## CDC34, Ubiquitin-conjugating enzyme E2 R1 in Homo sapiens [P49427] (entries 1 to 191 of 382)

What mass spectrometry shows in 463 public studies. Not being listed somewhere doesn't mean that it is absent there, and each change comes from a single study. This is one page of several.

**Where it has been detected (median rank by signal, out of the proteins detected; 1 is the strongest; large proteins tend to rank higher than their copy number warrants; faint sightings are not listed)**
hESC-derived organoids | no. 890 of 7200 (1 study)
Merkel cell carcinoma xenograft tumor (Homo sapiens with Mus musculus) | no. 1400 of 11000 (1 study)
telencephalic organoids | no. 1100 of 5900 (1 study)
SK-MEL-147 cells | no. 1400 of 8000 (1 study)
HEK293A cells | no. 1100 of 4400 (1 study)
neural progenitor cells | no. 1500 of 7300 (3 studies, 1400 to 1900)
sperm | no. 1300 of 4500 (4 studies, 850 to 1900)
NCI-H2030 cells | no. 1700 of 7900 (1 study)
NCI-H1975 cells | no. 1700 of 7900 (1 study)
stem cell-derived islets | no. 1400 of 4700 (1 study)
BLM cells | no. 1900 of 7700 (1 study)
BE(2)-C cells | no. 1900 of 7400 (1 study)
aortic smooth muscle cells | no. 1700 of 5300 (1 study)
blastocyst | no. 1800 of 5800 (1 study)
A2780 cells | no. 2100 of 7600 (2 studies, 1800 to 2400)
H1299 cells | no. 2100 of 7300 (3 studies, 1500 to 2800)
germinal vesicle oocytes | no. 1900 of 6000 (1 study)
lymphoma cell lines | no. 2300 of 9100 (1 study)
stratum corneum | no. 1500 of 3500 (1 study)
GSC456 glioblastoma stem cells | no. 2100 of 7000 (1 study)
LPS141 cells | no. 2400 of 8200 (1 study)
IMR-90 cells | no. 2300 of 7500 (1 study)
dermal fibroblasts | no. 2100 of 5800 (3 studies, 750 to 4900)
KM12C cells | no. 2200 of 6800 (1 study)
neural stem cells | no. 2500 of 8400 (2 studies, 2200 to 2800)
H460 cells | no. 2200 of 6500 (1 study)
cultured adipocytes | no. 2100 of 6000 (1 study)
1321N1 cells | no. 2900 of 11000 (1 study)
double-positive cells | no. 2200 of 5800 (1 study)
PSN1 cells | no. 2700 of 8900 (1 study)
cholangiocytes | no. 2500 of 7500 (1 study)
prostate cancer cells | no. 2900 of 9600 (1 study)
A431 cells | no. 2600 of 7900 (1 study)
neurons | no. 2200 of 5800 (1 study)
Hs 578T cells | no. 2200 of 5500 (1 study)
embryoid bodies | no. 2500 of 7200 (1 study)
iPSC-derived dopaminergic neurons | no. 2800 of 8800 (1 study)
LUHMES cells | no. 2100 of 4700 (2 studies, 1800 to 2300)
iPSC-derived midbrain progenitor cells | no. 2500 of 6700 (1 study)
MFM223 and MDA-MB-231 cells | no. 2600 of 6900 (1 study)
SK-N-BE(2) cells (Homo sapiens with Human alphaherpesvirus 3) | no. 2300 of 5600 (1 study)
KM12SM cells | no. 2500 of 6700 (1 study)
NT2-D1 cells | no. 2200 of 4800 (1 study)
skeletal muscle | no. 2200 of 4900 (2 studies, 1500 to 2800)
induced neurons | no. 2700 of 7600 (3 studies, 1900 to 2900)
Flp-In T-REx 293 cells | no. 2900 of 8300 (1 study)
induced pluripotent stem cells | no. 2800 of 7800 (12 studies, middle half 2500 to 3500)
K562 cells | no. 2500 of 6200 (19 studies, middle half 2100 to 3000)
iPSC-derived midbrain dopaminergic neurons | no. 2600 of 6800 (2 studies, 2100 to 3200)
HEK293 cells | no. 2700 of 7100 (28 studies, middle half 1900 to 3100)
vertebra | no. 2500 of 5700 (1 study)
HEK293 Flp-In cells | no. 3000 of 8400 (1 study)
DU145 cells | no. 2600 of 6000 (1 study)
2-cell embryo | no. 2600 of 6100 (1 study)
HAP1 cells | no. 2800 of 7100 (7 studies, 2100 to 4600)
EA.hy926 cells | no. 3000 of 7900 (2 studies, 2800 to 3100)
umbilical vein endothelial cells | no. 2600 of 5900 (3 studies, 2400 to 3700)
HEK293T cells | no. 2700 of 6300 (28 studies, middle half 2000 to 3400)
vertebra bone marrow | no. 2500 of 5400 (1 study)
THP-1 macrophages | no. 2700 of 6300 (2 studies, 1400 to 4100)
HepG2 cells | no. 3000 of 7400 (14 studies, middle half 2400 to 3600)
embryonic stem cells | no. 3100 of 8100 (4 studies, 1900 to 4900)
brain microvascular endothelial cells | no. 2500 of 5300 (3 studies, 2500 to 2800)
SW480 cells | no. 3100 of 7700 (4 studies, 1900 to 3800)
iPSC-derived cardiomyocyte differentiation culture | no. 2300 of 4400 (1 study)
UM-UC-3 cells | no. 2500 of 5200 (1 study)
Huh7 cells (Homo sapiens with MERS coronavirus) | no. 2900 of 6900 (1 study)
T47D cells | no. 2400 of 4800 (3 studies, 2100 to 3500)
AGS cells | no. 2600 of 5300 (3 studies, 1800 to 3100)
BeWo b30 cells | no. 2200 of 4000 (1 study)
colon cancer cells | no. 2800 of 6100 (1 study)
A549-ACE2 cells | no. 2600 of 5400 (2 studies, 2400 to 2800)
SW1463 cells | no. 3300 of 8600 (1 study)
pluripotent stem cells | no. 2700 of 5600 (1 study)
neuroblastoma cells | no. 2200 of 3800 (1 study)
ChiPS4 cells | no. 2200 of 3900 (1 study)
lentoid bodies | no. 3400 of 8700 (1 study)
Flp-In 293 cells | no. 3200 of 7700 (1 study)
A549-ACE2 cells (Homo sapiens with Severe acute respiratory syndrome coronavirus 2) | no. 2700 of 5400 (2 studies, 2200 to 3100)
temporal cortex | no. 2700 of 5300 (1 study)
HCT116 cells | no. 3000 of 6500 (16 studies, middle half 2700 to 3300)
Jurkat cells | no. 3200 of 7500 (6 studies, 1700 to 5200)
SK-MEL-2 cells | no. 3000 of 6600 (1 study)
JSQ-3 cells | no. 2100 of 3300 (1 study)
primary hepatocytes | no. 2700 of 5400 (2 studies)
MO3.13 cells | no. 2100 of 3200 (1 study)
SUP-T1 cells | no. 2100 of 3100 (1 study)
iPSC-derived cardiomyocytes | no. 3000 of 6500 (3 studies, 2600 to 3800)
U2OS cells | no. 3200 of 7400 (9 studies, middle half 2500 to 3300)
LM2 cells | no. 3200 of 7400 (1 study)
NB1 cells | no. 3400 of 8300 (2 studies, 3300 to 3500)
Huh7 cells (Homo sapiens with Severe acute respiratory syndrome coronavirus 2) | no. 3300 of 7600 (1 study)
MRC-5 cells (Homo sapiens with Simian adenovirus Y25 with Severe acute respiratory syndrome coronavirus 2) | no. 2900 of 5900 (1 study)
92-1 cells | no. 2000 of 2900 (1 study)
SW620 cells | no. 3100 of 6800 (3 studies, 1600 to 3800)
Huh7 cells | no. 3200 of 7500 (8 studies, middle half 2400 to 3300)
MRC-5 cells | no. 2900 of 5900 (1 study)
SUM159PT cells | no. 3000 of 6400 (3 studies, 2200 to 4200)
HMEC-1 cells | no. 2200 of 3300 (1 study)
293T cells | no. 3300 of 7600 (1 study)
293T cells (Homo sapiens with Severe acute respiratory syndrome coronavirus 2) | no. 3300 of 7600 (1 study)
differentiated neural progenitor cells | no. 2900 of 5900 (1 study)
Panc-1 cells | no. 3300 of 7500 (4 studies, 3000 to 5500)
microglia | no. 3300 of 7200 (1 study)
T-ALL cells | no. 3300 of 7500 (1 study)
iPSC-derived macrophages | no. 3700 of 9100 (1 study)
BT40 cells | no. 2600 of 4600 (1 study)
OVCAR-8 cells | no. 3100 of 6300 (2 studies, 2900 to 3300)
A549-ACE2 cells (Homo sapiens with Severe acute respiratory syndrome-related coronavirus) | no. 2900 of 5700 (1 study)
Huh7 cells (Homo sapiens with SARS coronavirus) | no. 3100 of 6500 (1 study)
soleus muscle | no. 2300 of 3600 (1 study)
MD55A3 cells | no. 3400 of 7700 (1 study)
T24 cells | no. 3500 of 7700 (2 studies, 3200 to 3700)
U251 cells | no. 3200 of 6600 (2 studies, 2800 to 3600)
iPSC-derived podocytes | no. 2300 of 3400 (1 study)
iPSC-derived endothelial cells | no. 3300 of 6700 (1 study)
RPE-1 cells | no. 2700 of 4600 (1 study)
cardiac organoids | no. 3200 of 6600 (1 study)
SK-MEL-239 cells | no. 2700 of 4700 (1 study)
HUVEC | no. 3300 of 6500 (5 studies, 2600 to 4500)
A375 cells | no. 3300 of 6500 (8 studies, middle half 2600 to 3600)
RPMI-8226 cells | no. 3200 of 6200 (2 studies, 2800 to 3600)
endothelial colony forming cells | no. 3700 of 8300 (1 study)
SK-N-BE(2) cells | no. 3300 of 6600 (2 studies, 3200 to 3500)
glioma stem cells | no. 3800 of 8500 (2 studies, 2900 to 4700)
foreskin fibroblasts | no. 3500 of 7200 (1 study)
testis | no. 3100 of 5700 (1 study)
LS1034 cells | no. 3700 of 7900 (1 study)
stem cell-derived cerebral organoids | no. 3100 of 5600 (1 study)
cerebral organoids | no. 3500 of 7200 (4 studies, 2700 to 4700)
brain organoids (Homo sapiens with Oropouche virus) | no. 3000 of 5200 (1 study)
U937 cells | no. 3200 of 5800 (5 studies, 2800 to 4400)
iPSC-derived cardiac cells | no. 3500 of 6800 (1 study)
MIA PaCa-2 cells | no. 3300 of 6100 (7 studies, 2400 to 4700)
QBI-293 cells | no. 3500 of 7000 (1 study)
heart | no. 2800 of 4400 (1 study)
liver | no. 3200 of 5700 (6 studies, 270 to 5500)
skull | no. 3000 of 5100 (1 study)
H9 embryonic stem cells | no. 2900 of 4600 (1 study)
mesenchymal stem cells | no. 3500 of 6900 (2 studies, 2900 to 4200)
heart left ventricle | no. 3500 of 6800 (2 studies)
MAST109 cells | no. 4000 of 8700 (1 study)
NCI-H929 cells | no. 3900 of 8500 (1 study)
BJ-5ta cells | no. 3400 of 6400 (1 study)
mobilized peripheral blood CD34+ cells | no. 3900 of 8300 (1 study)
JJN-3 cells | no. 3900 of 8400 (1 study)
THP-1 cells | no. 3400 of 6200 (4 studies, 1600 to 4200)
A549 cells | no. 3700 of 7400 (15 studies, middle half 3200 to 4200)
melanoma | no. 3700 of 7400 (2 studies, 3200 to 4200)
Mast97 cells | no. 4100 of 8700 (1 study)
leukemic stem/progenitor cells | no. 3900 of 7800 (1 study)
HT-29 cells | no. 4200 of 9100 (3 studies, 2800 to 4900)
OE33 cells | no. 3200 of 5500 (1 study)
iPSC-derived neuronal cells | no. 3800 of 7600 (1 study)
coronary artery smooth muscle cells | no. 2800 of 4000 (1 study)
limbal epithelial stem cells | no. 2800 of 4100 (1 study)
MDA-MB-231-LM2 cells | no. 3300 of 5600 (1 study)
MDA-MB-415 cells | no. 2800 of 4000 (1 study)
SH-SY5Y cells | no. 3800 of 7500 (11 studies, middle half 2700 to 4200)
gingival fibroblasts (Homo sapiens with Human alphaherpesvirus 1) | no. 3200 of 5200 (1 study)
T-REx-293 cells | no. 3700 of 7100 (2 studies, 3500 to 3900)
iPSC-derived myoblasts | no. 3400 of 5700 (1 study)
SaOS-2 cells | no. 3300 of 5400 (2 studies, 2000 to 4500)
RCC4 cells | no. 3600 of 6300 (1 study)
iPSC-derived neurons | no. 3700 of 6800 (4 studies, 2700 to 4900)
pelvis | no. 3300 of 5400 (1 study)
pericytes (Homo sapiens with Severe acute respiratory syndrome coronavirus 2) | no. 3600 of 6500 (1 study)
cultured cancer cells | no. 4100 of 8300 (1 study)
kidney tubular epithelial cells | no. 4300 of 9200 (1 study)
PC-3 cells | no. 3900 of 7500 (4 studies, 2100 to 4600)
1BR3-hTERT cells | no. 3900 of 7400 (1 study)
RKO cells | no. 3900 of 7200 (2 studies, 3500 to 4300)
MCF-7 cells | no. 3900 of 7300 (10 studies, middle half 3400 to 4000)
aortic endothelial cells | no. 4200 of 8600 (1 study)
A375R cells | no. 3400 of 5600 (1 study)
SK-MEL-28 cells | no. 4800 of 11000 (1 study)
blood outgrowth endothelial cells | no. 4200 of 8300 (1 study)
SKOV3-IP1 cells | no. 3700 of 6300 (1 study)
MDA-MB-231 cells | no. 3700 of 6400 (11 studies, middle half 2900 to 4600)
BT-549 cells | no. 3600 of 6100 (2 studies, 2200 to 5100)
brain endothelial cells | no. 4300 of 8500 (1 study)
lung endothelial cells | no. 4300 of 8500 (1 study)
Caco-2 cells (Homo sapiens with Severe acute respiratory syndrome coronavirus 2) | no. 4000 of 7400 (1 study)
pelvis bone marrow | no. 3500 of 5500 (1 study)
DLD-1 cells | no. 4400 of 8900 (3 studies, 3200 to 4800)
LNCaP cells | no. 3800 of 6700 (3 studies, 3200 to 5000)
bone marrow plasma cells | no. 3600 of 5900 (1 study)
HUVEC-CS cells | no. 3600 of 5900 (1 study)
lung adenocarcinoma cells | no. 4000 of 7100 (2 studies, 3800 to 4100)
COR-L24 cells | no. 4300 of 8500 (1 study)
kidney endothelial cells | no. 4300 of 8500 (1 study)